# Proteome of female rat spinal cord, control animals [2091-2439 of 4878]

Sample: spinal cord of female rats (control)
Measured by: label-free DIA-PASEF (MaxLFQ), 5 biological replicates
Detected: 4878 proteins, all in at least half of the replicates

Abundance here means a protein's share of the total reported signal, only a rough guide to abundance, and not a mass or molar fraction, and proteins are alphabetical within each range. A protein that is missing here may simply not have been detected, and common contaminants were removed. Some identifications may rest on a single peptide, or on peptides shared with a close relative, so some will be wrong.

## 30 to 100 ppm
gene	protein_name
A1m	Alpha-1-macroglobulin
Abca7	ATP-binding cassette sub-family A member 7
Abcb1	ATP-dependent translocase ABCB1
Abcc4	ATP-binding cassette subfamily C member 4
Abhd17b	Alpha/beta hydrolase domain-containing protein 17B
Acbd3	Golgi resident protein GCP60
Acbd5	Acyl-CoA-binding domain-containing protein 5
Ache	Acetylcholinesterase
Actl6b	Actin-like protein 6B
Adar	Double-stranded RNA-specific adenosine deaminase
Adgrl2	Adhesion G protein-coupled receptor L2
Adhfe1	Hydroxyacid-oxoacid transhydrogenase, mitochondrial
Adnp	Activity-dependent neuroprotector homeobox protein
Agrn	Agrin
Agt	Angiotensinogen
Akap5	A-kinase anchor protein 5
Akt3	RAC-gamma serine/threonine-protein kinase
Amacr	Alpha-methylacyl-CoA racemase
Ankrd16	Ankyrin repeat domain-containing protein 16
Aqp1	Aquaporin-1
Arhgef2	Rho guanine nucleotide exchange factor 2
Arhgef7	Rho guanine nucleotide exchange factor 7
Arhgef9	Rho guanine nucleotide exchange factor 9
Arr3	Arrestin-C
Asah2	Neutral ceramidase
Atg12	Ubiquitin-like protein ATG12
Atg7	Ubiquitin-like modifier-activating enzyme ATG7
Atp2c1	Calcium-transporting ATPase type 2C member 1
Atp6ap1	V-type proton ATPase subunit S1
Babam2	BRISC and BRCA1-A complex member 2
Bace1	Beta-secretase 1
Bax	Apoptosis regulator BAX
C3	Complement C3
Cacna1a	Voltage-dependent P/Q-type calcium channel subunit alpha-1A
Cacna1b	Voltage-dependent N-type calcium channel subunit alpha-1B
Cacna2d3	Voltage-dependent calcium channel subunit alpha-2/delta-3
Cacng8	Voltage-dependent calcium channel gamma-8 subunit
Calcrl	Calcitonin gene-related peptide type 1 receptor
Cald1	Non-muscle caldesmon
Calu	Calumenin
Camk4	Calcium/calmodulin-dependent protein kinase type IV
Camkk2	Calcium/calmodulin-dependent protein kinase kinase 2
Camsap2	Calmodulin-regulated spectrin-associated protein 2
Capn1	Calpain-1 catalytic subunit
Carm1	Histone-arginine methyltransferase CARM1
Carmil3	Capping protein, Arp2/3 and myosin-I linker protein 3
Cast	Calpastatin
Cbr4	3-oxoacyl-[acyl-carrier-protein] reductase
Cc2d1a	Coiled-coil and C2 domain-containing protein 1A
Ccdc141	Coiled-coil domain-containing protein 141
Ccdc50	Coiled-coil domain-containing protein 50
Ccdc51	Mitochondrial potassium channel
Cdv3	Protein CDV3 homolog
Celf1	CUGBP Elav-like family member 1
Celf2	CUGBP Elav-like family member 2
Chd5	Chromodomain-helicase-DNA-binding protein 5
Chdh	Choline dehydrogenase, mitochondrial
Chga	Chromogranin-A
Chid1	Chitinase domain-containing protein 1
Chmp3	Charged multivesicular body protein 3
Chpt1	Cholinephosphotransferase 1
Chrm3	Muscarinic acetylcholine receptor M3
Ciao1	Probable cytosolic iron-sulfur protein assembly protein CIAO1
Ciapin1	Anamorsin
Clpx	ATP-dependent clpX-like chaperone, mitochondrial
Clybl	Citramalyl-CoA lyase, mitochondrial
Cnbp	CCHC-type zinc finger nucleic acid binding protein
Cog6	Conserved oligomeric Golgi complex subunit 6
Coq6	Ubiquinone biosynthesis monooxygenase COQ6, mitochondrial
Coq8b	Atypical kinase COQ8B, mitochondrial
Coq9	Ubiquinone biosynthesis protein COQ9, mitochondrial
Coro6	Coronin-6
Cpd	Carboxypeptidase D
Cpox	Oxygen-dependent coproporphyrinogen-III oxidase, mitochondrial
Cpq	Carboxypeptidase Q
Cpt1c	Palmitoyl thioesterase CPT1C
Creld1	Protein disulfide isomerase Creld1
Cspg4	Chondroitin sulfate proteoglycan 4
Ctsh	Pro-cathepsin H
Ctsl	Procathepsin L
Ctss	Cathepsin S
Ctsz	Cathepsin Z
Cttnbp2	Cortactin-binding protein 2
Cyth1/Cyth2/Cyth3	Cytohesin-1
Cytip/Snx27	Cytohesin-interacting protein
Ddc	Aromatic-L-amino-acid decarboxylase
Ddr1	Epithelial discoidin domain-containing receptor 1
Ddx46	Probable ATP-dependent RNA helicase DDX46
Degs1	Sphingolipid delta(4)-desaturase DES1
Dek	Protein DEK
Dgki	Diacylglycerol kinase iota
Dhodh	Dihydroorotate dehydrogenase (quinone), mitochondrial
Dhrs4	Dehydrogenase/reductase SDR family member 4
Dlgap1	Disks large-associated protein 1
Dlgap3	Disks large-associated protein 3
Dnajc10	DnaJ homolog subfamily C member 10
Dnajc8	DnaJ homolog subfamily C member 8
Doc2a/Doc2b/Rph3a	Double C2-like domain-containing protein alpha
Dusp12	Dual specificity protein phosphatase 12
Dvl1	Segment polarity protein dishevelled homolog DVL-1
Dync2h1	Cytoplasmic dynein 2 heavy chain 1
Ecsit	Evolutionarily conserved signaling intermediate in Toll pathway, mitochondrial
Ehd2/Ehd3	EH domain-containing protein 2
Eif2ak2	Interferon-induced, double-stranded RNA-activated protein kinase
Eif2b3	Translation initiation factor eIF2B subunit gamma
Eif2b4	Translation initiation factor eIF2B subunit delta
Eif2b5	Translation initiation factor eIF2B subunit epsilon
Elavl4	ELAV-like protein 4
Emd	Emerin
Entpd2	Ectonucleoside triphosphate diphosphohydrolase 2
Epn2	Epsin-2
Esam	Endothelial cell-selective adhesion molecule
Exoc6	Exocyst complex component 6
F3	Tissue factor
Faah	Fatty-acid amide hydrolase 1
Faf1	FAS-associated factor 1
Fars2	Phenylalanine--tRNA ligase, mitochondrial
Fbxl20	F-box/LRR-repeat protein 20
Fbxo7	F-box only protein 7
Fgf1	Fibroblast growth factor 1
Fgr/Fyn/Yes1	Tyrosine-protein kinase Fgr
Fhit	Bis(5'-adenosyl)-triphosphatase
Fignl1/Vps4a	Fidgetin-like protein 1
Fnta	Protein farnesyltransferase/geranylgeranyltransferase type-1 subunit alpha
Fra10ac1	Protein FRA10AC1 homolog
Frrs1l	DOMON domain-containing protein FRRS1L
Fubp1	Far upstream element-binding protein 1
Fuca1	Tissue alpha-L-fucosidase
Gabarapl1	Gamma-aminobutyric acid receptor-associated protein-like 1
Gabrb1/Gabrb2/Gabrb3	Gamma-aminobutyric acid receptor subunit beta-1
Gabrg2	Gamma-aminobutyric acid receptor subunit gamma-2
Gale	UDP-glucose 4-epimerase
Gas7	Growth arrest-specific protein 7
Get1	Guided entry of tail-anchored proteins factor 1
Gga3	ADP-ribosylation factor-binding protein GGA3
Gle1	mRNA export factor GLE1
Glyr1	Cytokine-like nuclear factor N-PAC
Gna12	Guanine nucleotide-binding protein subunit alpha-12
Gnpat	Dihydroxyacetone phosphate acyltransferase
Golga5	Golgin subfamily A member 5
Gosr2	Golgi SNAP receptor complex member 2
Gpc1	Glypican-1
Gpsm1	G-protein-signaling modulator 1
Grin1	Glutamate receptor ionotropic, NMDA 1
Gsta4	Glutathione S-transferase alpha-4
Gsta6	Glutathione S-transferase A6
Gtf2f1	General transcription factor IIF subunit 1
Gtf2i	General transcription factor II-I
Gucy1b1	Guanylate cyclase soluble subunit beta-1
Hacl1	2-hydroxyacyl-CoA lyase 1
Hcn4	Potassium/sodium hyperpolarization-activated cyclic nucleotide-gated channel 4
Herc4	Probable E3 ubiquitin-protein ligase HERC4
Hexa	Beta-hexosaminidase subunit alpha
Hmga1	High mobility group protein HMG-I/HMG-Y
Ireb2	Iron-responsive element-binding protein 2
Irgm	Immunity-related GTPase family M protein
Itgb4	Integrin beta-4
Itpkb	Inositol-trisphosphate 3-kinase B
Iws1/Scn1a	Protein IWS1 homolog
Kalrn	Kalirin
Katnal1	Katanin p60 ATPase-containing subunit A-like 1
Kazn	Kazrin
Kcnd2	A-type voltage-gated potassium channel KCND2
Kcnq2	Potassium voltage-gated channel subfamily KQT member 2
Khk	Ketohexokinase
Kifc1	Kinesin-like protein KIFC1
Klc4	Kinesin light chain 4
Klhl22	Kelch-like protein 22
Krt8	Keratin, type II cytoskeletal 8
Ldlrap1	Low density lipoprotein receptor adapter protein 1
Lipe	Hormone-sensitive lipase
Litaf	Lipopolysaccharide-induced tumor necrosis factor-alpha factor homolog
Lpcat3	Lysophospholipid acyltransferase 5
Lrp4	Low-density lipoprotein receptor-related protein 4
Lrrc8a	Volume-regulated anion channel subunit LRRC8A
Lyn	Tyrosine-protein kinase Lyn
Lysmd1	LysM and putative peptidoglycan-binding domain-containing protein 1
Maged1	Melanoma-associated antigen D1
Magi2	Membrane-associated guanylate kinase, WW and PDZ domain-containing protein 2
Magt1	Dolichyl-diphosphooligosaccharide--protein glycosyltransferase subunit MAGT1
Man2c1	Alpha-mannosidase 2C1
Manba	Beta-mannosidase
Mast1	Microtubule-associated serine/threonine-protein kinase 1
Mat1a/Mat2a	S-adenosylmethionine synthase isoform type-1
Memo1	Protein MEMO1
Mest	Mesoderm-specific transcript homolog protein
Metap2	Methionine aminopeptidase 2
Mfn1	Mitofusin-1
Mgst1	Microsomal glutathione S-transferase 1
Mmgt1	ER membrane protein complex subunit 5
Mob1a	MOB kinase activator 1A
Mpp3	MAGUK p55 subfamily member 3
Mre11	Double-strand break repair protein MRE11
Mrpl22	Large ribosomal subunit protein uL22m
Mrps15	Small ribosomal subunit protein uS15m
Mrps25	Small ribosomal subunit protein mS25
Mrps7	Small ribosomal subunit protein uS7m
Msrb2	Methionine-R-sulfoxide reductase B2, mitochondrial
Mt-cyb	Cytochrome b
Mtmr6	Phosphatidylinositol-3,5-bisphosphate 3-phosphatase MTMR6
Myo9a	Unconventional myosin-IXa
Myrip	Rab effector MyRIP
Nagk	N-acetyl-D-glucosamine kinase
Ndufaf3	NADH dehydrogenase [ubiquinone] 1 alpha subcomplex assembly factor 3
Necab1	N-terminal EF-hand calcium-binding protein 1
Nek7	Serine/threonine-protein kinase Nek7
Nid1	Nidogen-1
Nrn1	Neuritin
Ntrk2	BDNF/NT-3 growth factors receptor
Nudt19	Acyl-coenzyme A diphosphatase NUDT19
Nup153	Nuclear pore complex protein Nup153
Nup88	Nuclear pore complex protein Nup88
Nup98	Nuclear pore complex protein Nup98-Nup96
Olfm1	Noelin
Ormdl3	ORM1-like protein 3
Oscp1	Protein OSCP1
Paf1	RNA polymerase II-associated factor 1 homolog
Parp1	Poly [ADP-ribose] polymerase 1
Pars2	Probable proline--tRNA ligase, mitochondrial
Pbxip1	Pre-B-cell leukemia transcription factor-interacting protein 1
Pcyt1a	Choline-phosphate cytidylyltransferase A
Pde2a	cGMP-dependent 3',5'-cyclic phosphodiesterase
Pde4d	3',5'-cyclic-AMP phosphodiesterase 4D
Pex14	Peroxisomal membrane protein PEX14
Pgm5	Phosphoglucomutase-like protein 5
Phldb1	Pleckstrin homology-like domain family B member 1
Phyhd1	Phytanoyl-CoA dioxygenase domain-containing protein 1
Pih1d1	PIH1 domain-containing protein 1
Pik3c3	Phosphatidylinositol 3-kinase catalytic subunit type 3
Pip4p1	Type 1 phosphatidylinositol 4,5-bisphosphate 4-phosphatase
Pkn2	Serine/threonine-protein kinase N2
Plekhb1	Pleckstrin homology domain-containing family B member 1
Plekhd1	Pleckstrin homology domain-containing family D member 1
Plekhf1	Pleckstrin homology domain-containing family F member 1
Plp2	Proteolipid protein 2
Pofut1	GDP-fucose protein O-fucosyltransferase 1
Ppef1	Serine/threonine-protein phosphatase with EF-hands 1
Ppp1r11	E3 ubiquitin-protein ligase PPP1R11
Ppp1r12a	Protein phosphatase 1 regulatory subunit 12A
Ppp1r2	Protein phosphatase inhibitor 2
Ppp2r2b/Ppp2r2c/Ppp2r2d	Serine/threonine-protein phosphatase 2A 55 kDa regulatory subunit B beta isoform
Prkcq	Protein kinase C theta type
Prkg2	cGMP-dependent protein kinase 2
Psme1	Proteasome activator complex subunit 1
Ptdss2	Phosphatidylserine synthase 2
Ptk2	Focal adhesion kinase 1
Ptn	Pleiotrophin
Ptpn6	Tyrosine-protein phosphatase non-receptor type 6
Ptpra	Receptor-type tyrosine-protein phosphatase alpha
Pyroxd2	Pyridine nucleotide-disulfide oxidoreductase domain-containing protein 2
Rab12	Ras-related protein Rab-12
Rab15	Ras-related protein Rab-15
Rabep1	Rab GTPase-binding effector protein 1
Rae1	mRNA export factor
Rasa1	Ras GTPase-activating protein 1
Rasa3	Ras GTPase-activating protein 3
Rbm4b	RNA-binding protein 4B
Rbm8a	RNA-binding protein 8A
Rbmxl1/Rbmxrtl	RNA binding motif protein, X-linked-like-1
Rell2	RELT-like protein 2
Renbp	N-acylglucosamine 2-epimerase
Ret	Proto-oncogene tyrosine-protein kinase receptor Ret
Rgs3	Regulator of G-protein signaling 3
Rims2	Regulating synaptic membrane exocytosis protein 2
Ripor1/Sptbn2	Rho family-interacting cell polarization regulator 1
Robo1	Roundabout homolog 1
Sag	S-arrestin
Sarnp	SAP domain-containing ribonucleoprotein
Scamp4	Secretory carrier-associated membrane protein 4
Scn4b	Sodium channel regulatory subunit beta-4
Sdf4	45 kDa calcium-binding protein
Sel1l	Protein sel-1 homolog 1
Selenot	Thioredoxin reductase-like selenoprotein T
Selenow	Selenoprotein W
Sh3bp4	SH3 domain-binding protein 4
Shc2	SHC-transforming protein 2
Shfl	Shiftless antiviral inhibitor of ribosomal frameshifting protein homolog
Siae	Sialate O-acetylesterase
Sipa1l1	Signal-induced proliferation-associated 1-like protein 1
Slc13a5	Na(+)/citrate cotransporter
Slc2a13	Proton myo-inositol cotransporter
Slc41a3	Solute carrier family 41 member 3
Slmap	Sarcolemmal membrane-associated protein
Smarca4	SWI/SNF-related matrix-associated actin-dependent regulator of chromatin subfamily A member 4
Smu1	WD40 repeat-containing protein SMU1
Snu13	NHP2-like protein 1
Snx16	Sorting nexin-16
Snx17	Sorting nexin-17
Sorbs2	Sorbin and SH3 domain-containing protein 2
Spast	Spastin
Spg7	Mitochondrial inner membrane m-AAA protease component paraplegin
Stmn3	Stathmin-3
Stx2	Syntaxin-2
Stx6	Syntaxin-6
Sumo1	Small ubiquitin-related modifier 1
Syngap1	Ras/Rap GTPase-activating protein SynGAP
Syt3	Synaptotagmin-3
Syt5	Synaptotagmin-5
Sytl5	Synaptotagmin-like protein 5
Taok1/Taok3	Serine/threonine-protein kinase TAO1
Tecpr1	Tectonin beta-propeller repeat-containing protein 1
Tenm2	Teneurin-2
Tes	Testin
Tesk1	Dual specificity testis-specific protein kinase 1
Thtpa	Thiamine-triphosphatase
Timm9	Mitochondrial import inner membrane translocase subunit Tim9
Tmem106b	Transmembrane protein 106B
Tmem109	Voltage-gated monoatomic cation channel TMEM109
Tmem165	Putative divalent cation/proton antiporter TMEM165
Tmem230	Transmembrane protein 230
Tmem43	Transmembrane protein 43
Tmlhe	Trimethyllysine dioxygenase, mitochondrial
Tnfrsf21	Tumor necrosis factor receptor superfamily member 21
Tomm20	Mitochondrial import receptor subunit TOM20 homolog
Tomm40l	Mitochondrial import receptor subunit TOM40B
Top1	DNA topoisomerase 1
Tp53i11	Tumor protein p53-inducible protein 11
Tpm2/Tpm4	Tropomyosin beta chain
Tram1	Translocating chain-associated membrane protein 1
Trappc1	Trafficking protein particle complex subunit 1
Trappc13	Trafficking protein particle complex subunit 13
Trappc4	Trafficking protein particle complex subunit 4
Triqk	Triple QxxK/R motif-containing protein
Trpv2	Transient receptor potential cation channel subfamily V member 2
Ttll1	Polyglutamylase complex subunit TTLL1
Txn2	Thioredoxin, mitochondrial
Uba3	NEDD8-activating enzyme E1 catalytic subunit
Ube2d3	Ubiquitin-conjugating enzyme E2 D3
Ube2g1	Ubiquitin-conjugating enzyme E2 G1
Ube2z	Ubiquitin-conjugating enzyme E2 Z
Ubl3	Ubiquitin-like protein 3
Ubr5	E3 ubiquitin-protein ligase UBR5
Ubtd1	Ubiquitin domain-containing protein 1
Ubxn1	UBX domain-containing protein 1
Ufc1	Ubiquitin-fold modifier-conjugating enzyme 1
Unc13a	Protein unc-13 homolog A
Unc5a	Netrin receptor UNC5A
Usp12/Usp46	Ubiquitin carboxyl-terminal hydrolase 12
Usp15	Ubiquitin carboxyl-terminal hydrolase 15
Usp30	Ubiquitin carboxyl-terminal hydrolase 30
Vars2	Valine--tRNA ligase, mitochondrial
Vmp1	Vacuole membrane protein 1
Vps35l	VPS35 endosomal protein-sorting factor-like
Vps36	Vacuolar protein-sorting-associated protein 36
Washc2	WASH complex subunit 2
Wdr77	Methylosome protein WDR77
Wdr91	WD repeat-containing protein 91
Xylb	Xylulose kinase
Zfyve27	Protrudin